DHRS1 Dehydrogenase/reductase 1 in Sus scrofa

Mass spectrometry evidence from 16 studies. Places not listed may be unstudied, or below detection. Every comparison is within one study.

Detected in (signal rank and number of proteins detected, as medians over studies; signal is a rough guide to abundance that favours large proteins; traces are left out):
pancreatic ductal organoids | no. 990 of 8300 (1 study)
jejunum | no. 440 of 1300 (1 study)
sperm | no. 560 of 1800 (1 study)
duodenum | no. 870 of 3500 (1 study)
jejunum | no. 870 of 3500 (1 study)
anterior pituitary cells | no. 1300 of 6400 (1 study)
liver | no. 980 of 3700 (2 studies, 740 to 1200)
jejunum (Sus scrofa domesticus with Porcine epidemic diarrhea virus) | no. 580 of 1300 (1 study)
pancreas | no. 1500 of 6500 (2 studies)
glomerulus | no. 840 of 1400 (1 study)
kidney | no. 1500 of 3300 (1 study)
distal colon | no. 1600 of 3200 (1 study)
stomach pylorus | no. 1600 of 3000 (1 study)
lung | no. 2600 of 4600 (1 study)
granulosa cells | no. 2800 of 4300 (1 study)
lung | no. 3500 of 6100 (1 study)

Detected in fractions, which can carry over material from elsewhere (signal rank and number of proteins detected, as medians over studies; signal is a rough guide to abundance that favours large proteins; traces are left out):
liver, microsomes | no. 430 of 1600 (1 study)
liver, microsomes | no. 460 of 1800 (1 study)

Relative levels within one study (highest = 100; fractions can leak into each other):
jejunum 100, proximal colon 51, distal colon 45

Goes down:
PEDV infection vs uninfected control, in jejunum of 7-day-old piglets: 1.6× (n=7)

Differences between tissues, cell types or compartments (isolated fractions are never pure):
jejunum vs proximal colon, in gastrointestinal mucus of adult pig: 1.8× higher (n=3)